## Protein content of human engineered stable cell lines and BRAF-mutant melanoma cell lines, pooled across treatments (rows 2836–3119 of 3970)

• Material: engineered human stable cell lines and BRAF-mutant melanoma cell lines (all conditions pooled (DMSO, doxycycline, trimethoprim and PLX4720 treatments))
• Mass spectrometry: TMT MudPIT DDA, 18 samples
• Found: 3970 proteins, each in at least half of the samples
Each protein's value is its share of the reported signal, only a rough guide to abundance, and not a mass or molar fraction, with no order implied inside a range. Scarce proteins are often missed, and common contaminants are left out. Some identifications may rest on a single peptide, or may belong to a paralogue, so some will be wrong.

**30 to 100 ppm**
gene	protein
ACP2	Lysosomal acid phosphatase
ARG2	Arginase-2, mitochondrial
ARHGAP22	Rho GTPase-activating protein 22
ARL8B	ADP-ribosylation factor-like protein 8B
ATAD1	Outer mitochondrial transmembrane helix translocase
BLOC1S5	Biogenesis of lysosome-related organelles complex 1 subunit 5
C16orf87	UPF0547 protein C16orf87
CAMK2G	Calcium/calmodulin-dependent protein kinase type II subunit gamma
CDCA8	Borealin
CDIPT	CDP-diacylglycerol--inositol 3-phosphatidyltransferase
CEP78	Centrosomal protein of 78 kDa
CHMP3	Charged multivesicular body protein 3
CIAO2B	Cytosolic iron-sulfur assembly component 2B
COMMD9	COMM domain-containing protein 9
CSK	Tyrosine-protein kinase CSK
CTAGE1	cTAGE family member 2
CUL5	Cullin-5
CUTC	Copper homeostasis protein cutC homolog
EPHB2	Ephrin type-B receptor 2
ERBIN	Erbin
GBA1	Lysosomal acid glucosylceramidase
GNL3L	Guanine nucleotide-binding protein-like 3-like protein
GPD1L	Glycerol-3-phosphate dehydrogenase 1-like protein
GTPBP10	GTP-binding protein 10
HMGXB4	HMG domain-containing protein 4
HOOK3	Protein Hook homolog 3
ITPR2	Inositol 1,4,5-trisphosphate-gated calcium channel ITPR2
JUP	Junction plakoglobin
MAN1A2	Mannosyl-oligosaccharide 1,2-alpha-mannosidase IB
MAPK9	Mitogen-activated protein kinase 9
MBTPS2	Membrane-bound transcription factor site-2 protease
MICOS10	MICOS complex subunit MIC10
MRPL18	Large ribosomal subunit protein uL18m
MRPL34	Large ribosomal subunit protein bL34m
MTPAP	Poly(A) RNA polymerase, mitochondrial
MYO18A	Unconventional myosin-XVIIIa
NFU1	NFU1 iron-sulfur cluster scaffold homolog, mitochondrial
NOC4L	Nucleolar complex protein 4 homolog
NOL7	U3 small nucleolar RNA-associated protein NOL7
NOTCH2	Neurogenic locus notch homolog protein 2
NRF1	Nuclear respiratory factor 1
NUP58	Nucleoporin p58/p45
ORC3	Origin recognition complex subunit 3
PDE12	2',5'-phosphodiesterase 12
PLCG1	1-phosphatidylinositol 4,5-bisphosphate phosphodiesterase gamma-1
PLOD2	Procollagen-lysine,2-oxoglutarate 5-dioxygenase 2
PREB	Guanine nucleotide-exchange factor SEC12
PREPL	Prolyl endopeptidase-like
PRIM1	DNA primase small subunit
PTPRF	Receptor-type tyrosine-protein phosphatase F
RAP1GDS1	Rap1 GTPase-GDP dissociation stimulator 1
RFC3	Replication factor C subunit 3
RHOA	Transforming protein RhoA
RMDN1	Regulator of microtubule dynamics protein 1
RPAP1	RNA polymerase II-associated protein 1
SCAMP4	Secretory carrier-associated membrane protein 4
SMAP1	Stromal membrane-associated protein 1
SNUPN	Snurportin-1
SP1	Transcription factor Sp1
SPDL1	Protein Spindly
SRSF10	Serine/arginine-rich splicing factor 10
STRN4	Striatin-4
TAX1BP3	Tax1-binding protein 3
THEM6	Protein THEM6
TMEM43	Transmembrane protein 43
TRMT13	tRNA:m(4)X modification enzyme TRM13 homolog
UBXN6	UBX domain-containing protein 6
YIPF6	Protein YIPF6
ZMYM3	Zinc finger MYM-type protein 3

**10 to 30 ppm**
symbol	protein name
AARSD1	Alanyl-tRNA editing protein Aarsd1
ABCF3	ATP-binding cassette sub-family F member 3
ACBD6	Acyl-CoA-binding domain-containing protein 6
ACTR5	Actin-related protein 5
ADAM10	Disintegrin and metalloproteinase domain-containing protein 10
ADI1	Acireductone dioxygenase
AKAP17A	A-kinase anchor protein 17A
AKT1S1	Proline-rich AKT1 substrate 1
ANKRD28	Serine/threonine-protein phosphatase 6 regulatory ankyrin repeat subunit A
AP4B1	AP-4 complex subunit beta-1
APOO	MICOS complex subunit MIC26
APPL1	DCC-interacting protein 13-alpha
ARK2N	Protein ARK2N
ARL14EP	ARL14 effector protein
ARL2BP	ADP-ribosylation factor-like protein 2-binding protein
AS3MT	Arsenite methyltransferase
ATG2A	Autophagy-related protein 2 homolog A
ATG4B	Cysteine protease ATG4B
ATP1B1	Sodium/potassium-transporting ATPase subunit beta-1
ATP6AP2	Renin receptor
ATP6V0D1	V-type proton ATPase subunit d 1
ATP6V1D	V-type proton ATPase subunit D
ATP6V1H	V-type proton ATPase subunit H
BCAT1	Branched-chain-amino-acid aminotransferase, cytosolic
BCAT2	Branched-chain-amino-acid aminotransferase, mitochondrial
BCKDK	Branched-chain alpha-ketoacid dehydrogenase kinase
BIRC2	Baculoviral IAP repeat-containing protein 2
BLVRB	Flavin reductase (NADPH)
BPIFB1	BPI fold-containing family B member 1
BRIX1	Ribosome biogenesis protein BRX1 homolog
C12orf60	Uncharacterized protein C12orf60
C1orf52	UPF0690 protein C1orf52
C2CD5	C2 domain-containing protein 5
CAT	Catalase
CBX2	Chromobox protein homolog 2
CBX4	E3 SUMO-protein ligase CBX4
CCDC51	Mitochondrial potassium channel
CDC16	Cell division cycle protein 16 homolog
CDC20	Cell division cycle protein 20 homolog
CDK16	Cyclin-dependent kinase 16
CENPE	Centromere-associated protein E
CIP2A	Protein CIP2A
COL6A3	Collagen alpha-3(VI) chain
COMTD1	Catechol O-methyltransferase domain-containing protein 1
COPS9	COP9 signalosome complex subunit 9
COX7A2L	Cytochrome c oxidase subunit 7A2-like, mitochondrial
CRELD1	Protein disulfide isomerase CRELD1
DCK	Deoxycytidine kinase
DCTN6	Dynactin subunit 6
DDAH2	Putative hydrolase DDAH2
DDX39A	ATP-dependent RNA helicase DDX39A
DENND10	DENN domain-containing protein 10
DNAAF5	Dynein axonemal assembly factor 5
DRG2	Developmentally-regulated GTP-binding protein 2
EFNB2	Ephrin-B2
ELMOD2	ELMO domain-containing protein 2
ESYT2	Extended synaptotagmin-2
FAH	Fumarylacetoacetase
FAHD2A	Oxaloacetate tautomerase FAHD2A, mitochondrial
FAM20B	Glycosaminoglycan xylosylkinase
FBXO30	F-box only protein 30
FKBP1A	Peptidyl-prolyl cis-trans isomerase FKBP1A
FNDC3A	Fibronectin type-III domain-containing protein 3A
FYCO1	FYVE and coiled-coil domain-containing protein 1
GAK	Cyclin-G-associated kinase
GDPD1	Lysophospholipase D GDPD1
GHITM	Growth hormone-inducible transmembrane protein
GMPPB	Mannose-1-phosphate guanylyltransferase catalytic subunit beta
GNAI2	Guanine nucleotide-binding protein G(i) subunit alpha-2
GPR107	Protein GPR107
GTF2A1	Transcription initiation factor IIA subunit 1
GTF3C4	General transcription factor 3C polypeptide 4
GUF1	Translation factor GUF1, mitochondrial
H2AZ2	Histone H2A.V
HAX1	HCLS1-associated protein X-1
HDHD5	Haloacid dehalogenase-like hydrolase domain-containing 5
IFNG	Interferon gamma
ING5	Inhibitor of growth protein 5
INPPL1	Phosphatidylinositol 3,4,5-trisphosphate 5-phosphatase 2
INTS7	Integrator complex subunit 7
IPO8	Importin-8
IQGAP3	Ras GTPase-activating-like protein IQGAP3
JAGN1	Protein jagunal homolog 1
KCT2	Keratinocyte-associated transmembrane protein 2
KCTD15	BTB/POZ domain-containing protein KCTD15
KHK	Ketohexokinase
KIAA1671	Uncharacterized protein KIAA1671
KIF1B	Kinesin-like protein KIF1B
KNOP1	Lysine-rich nucleolar protein 1
LGALS3	Galectin-3
LMCD1	LIM and cysteine-rich domains protein 1
MAD1L1	Mitotic spindle assembly checkpoint protein MAD1
MAGED1	Melanoma-associated antigen D1
MAP1S	Microtubule-associated protein 1S
MCAM	Cell surface glycoprotein MUC18
MED18	Mediator of RNA polymerase II transcription subunit 18
METTL1	tRNA (guanine-N(7)-)-methyltransferase
METTL2B	tRNA N(3)-cytidine methyltransferase METTL2B
METTL3	N(6)-adenosine-methyltransferase catalytic subunit METTL3
MGME1	Mitochondrial genome maintenance exonuclease 1
MGST1	Microsomal glutathione S-transferase 1
MICA	MHC class I polypeptide-related sequence A
MIEN1	Migration and invasion enhancer 1
MIF4GD	MIF4G domain-containing protein
MOB1B	MOB kinase activator 1B
MPHOSPH10	U3 small nucleolar ribonucleoprotein protein MPP10
MRPL52	Large ribosomal subunit protein mL52
MRPL58	Large ribosomal subunit protein mL62
MRPS17	Small ribosomal subunit protein uS17m
MTCL1	Microtubule cross-linking factor 1
MTF2	Metal-response element-binding transcription factor 2
MTX2	Metaxin-2
MVB12A	Multivesicular body subunit 12A
NAA35	N-alpha-acetyltransferase 35, NatC auxiliary subunit
NADK2	NAD kinase 2, mitochondrial
NCK1	SH2/SH3 adapter protein NCK1
NDC80	Kinetochore protein NDC80 homolog
NDE1	Nuclear distribution protein nudE homolog 1
NDRG2	Protein NDRG2
NDUFA13	NADH dehydrogenase [ubiquinone] 1 alpha subcomplex subunit 13
NDUFS7	NADH dehydrogenase [ubiquinone] iron-sulfur protein 7, mitochondrial
NEFL	Neurofilament light polypeptide
NIBAN2	Protein Niban 2
NLN	Neurolysin, mitochondrial
NPC1	NPC intracellular cholesterol transporter 1
NUDCD1	NudC domain-containing protein 1
NUDT1	Oxidized purine nucleoside triphosphate hydrolase
NUF2	Kinetochore protein Nuf2
OPA3	Optic atrophy 3 protein
ORC6	Origin recognition complex subunit 6
OTUD4	OTU domain-containing protein 4
P3H1	Prolyl 3-hydroxylase 1
PAAF1	Proteasomal ATPase-associated factor 1
PALLD	Palladin
PANK4	4'-phosphopantetheine phosphatase
PFDN4	Prefoldin subunit 4
PHC2	Polyhomeotic-like protein 2
PHF8	Histone lysine demethylase PHF8
PIP4K2A	Phosphatidylinositol 5-phosphate 4-kinase type-2 alpha
PLEKHA5	Pleckstrin homology domain-containing family A member 5
POLB	DNA polymerase beta
POLR2I	DNA-directed RNA polymerase II subunit RPB9
POM121C	Nuclear envelope pore membrane protein POM 121C
POU2F1	POU domain, class 2, transcription factor 1
PPFIBP1	Liprin-beta-1
PPIC	Peptidyl-prolyl cis-trans isomerase C
PPIL3	Peptidyl-prolyl cis-trans isomerase-like 3
PPM1H	Protein phosphatase 1H
PPP2R1B	Serine/threonine-protein phosphatase 2A 65 kDa regulatory subunit A beta isoform
PPP4R3A	Serine/threonine-protein phosphatase 4 regulatory subunit 3A
PTS	6-pyruvoyl tetrahydrobiopterin synthase
RAB13	Ras-related protein Rab-13
RAP2B	Ras-related protein Rap-2b
RAVER1	Ribonucleoprotein PTB-binding 1
RBM26	RNA-binding protein 26
RBM7	RNA-binding protein 7
REXO2	Oligoribonuclease, mitochondrial
RFC1	Replication factor C subunit 1
RING1	E3 ubiquitin-protein ligase RING1
RINT1	RAD50-interacting protein 1
RNF25	E3 ubiquitin-protein ligase RNF25
RPA2	Replication protein A 32 kDa subunit
RWDD1	RWD domain-containing protein 1
SCARB1	Scavenger receptor class B member 1
SEL1L	Protein sel-1 homolog 1
SEPTIN10	Septin-10
SKA1	SKA complex subunit 1
SLC7A1	High affinity cationic amino acid transporter 1
SLC7A5	Large neutral amino acids transporter small subunit 1
SNAPIN	SNARE-associated protein Snapin
SNF8	Vacuolar-sorting protein SNF8
SRCAP	Helicase SRCAP
SRSF4	Serine/arginine-rich splicing factor 4
STEAP3	Metalloreductase STEAP3
STK10	Serine/threonine-protein kinase 10
STK11	Serine/threonine-protein kinase STK11
STK24	Serine/threonine-protein kinase 24
STK39	STE20/SPS1-related proline-alanine-rich protein kinase
STRN3	Striatin-3
SYNE2	Nesprin-2
TACO1	Translational activator of cytochrome c oxidase 1
TBC1D5	TBC1 domain family member 5
TCEAL4	Transcription elongation factor A protein-like 4
TGOLN2	Trans-Golgi network integral membrane protein 2
TIMM23	Mitochondrial import inner membrane translocase subunit Tim23
TLE5	TLE family member 5
TMEM106B	Transmembrane protein 106B
TMEM120B	Transmembrane protein 120B
TMEM201	Transmembrane protein 201
TMUB1	Transmembrane and ubiquitin-like domain-containing protein 1
TNRC6A	Trinucleotide repeat-containing gene 6A protein
TOPAZ1	Protein TOPAZ1
TPD52L2	Tumor protein D54
TRMT1L	tRNA (guanine(27)-N(2))-dimethyltransferase
TTC33	Tetratricopeptide repeat protein 33
TTK	Dual specificity protein kinase TTK
UBE2G2	Ubiquitin-conjugating enzyme E2 G2
UBE2N	Ubiquitin-conjugating enzyme E2 N
UBE2V1	Ubiquitin-conjugating enzyme E2 variant 1
UBL7	Ubiquitin-like protein 7
UNG	Uracil-DNA glycosylase
UPF2	Regulator of nonsense transcripts 2
USP11	Ubiquitin carboxyl-terminal hydrolase 11
USP48	Ubiquitin carboxyl-terminal hydrolase 48
VEZT	Vezatin
VPS50	Syndetin
WDR12	Ribosome biogenesis protein WDR12
WDR54	WD repeat-containing protein 54
XRCC4	DNA repair protein XRCC4
YJU2	Splicing factor YJU2
ZDHHC13	Palmitoyltransferase ZDHHC13
ZFYVE9	Zinc finger FYVE domain-containing protein 9
ZNF330	Zinc finger protein 330
ZNF574	Zinc finger protein 574
ZNF646	Zinc finger protein 646